**Arabidopsis thaliana CSU2 – Protein COP1 SUPPRESSOR 2 [F4HVZ5]**

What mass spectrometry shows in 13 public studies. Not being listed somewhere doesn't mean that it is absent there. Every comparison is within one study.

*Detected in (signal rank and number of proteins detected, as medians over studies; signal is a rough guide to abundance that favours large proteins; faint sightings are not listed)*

* mature pollen | rank 1400 of 3700 (1 study)
* root | rank 2700 of 6200 (2 studies, 2300 to 3200)
* whole plant | rank 3100 of 7700 (2 studies, 2900 to 3300)
* seedling | rank 3400 of 5800 (3 studies, 790 to 4000)

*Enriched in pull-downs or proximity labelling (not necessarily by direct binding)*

* streptavidin pull-downs from biotin-treated 7-day-old Arabidopsis thaliana seedlings; GBPL3-TurboID-3HA pull-down vs wild-type control pull-down: quantified only in GBPL3 bait (n=2)
* streptavidin pull-downs from 10-day-old Arabidopsis thaliana seedlings; ACINUS-TurboID vs TurboID-YFP control: 12x (n=3)
* streptavidin pull-downs from 10-day-old Arabidopsis thaliana seedlings; ACINUSΔRSB-TurboID vs TurboID-YFP control: 4.3x (n=3)
* streptavidin pull-downs from 10-day-old Arabidopsis thaliana seedlings; PININ-TurboID vs TurboID-YFP control: 11x (n=3)
* streptavidin pull-downs from 10-day-old Arabidopsis thaliana seedlings; SR45-TurboID vs TurboID-YFP control: 20x (n=3)
* streptavidin pull-downs from one-week-old Arabidopsis thaliana seedlings; CRWN2-TurboID pull-down vs wild-type control: quantified only in CRWN2 bait (n=3)
* streptavidin pull-downs from one-week-old Arabidopsis thaliana seedlings; CRWN3-TurboID pull-down vs wild-type control: quantified only in CRWN3 bait (n=3)
* biotin-labelled streptavidin pull-downs from transgenic Arabidopsis thaliana seedlings expressing nuclear TurboID-YFP; histone H2B-TurboID pull-down vs nuclear TurboID-YFP control: 3.4x (n=3)
* streptavidin pull-downs from biotin-treated Arabidopsis thaliana seedlings expressing TurboID fusions; ACINUS ΔRSB-TurboID pull-down vs YFP-TurboID control: 3.3x (n=3)
* streptavidin pull-downs from biotin-treated Arabidopsis thaliana seedlings expressing TurboID fusions; RSB-TurboID pull-down vs YFP-TurboID control: 4.7x (n=3)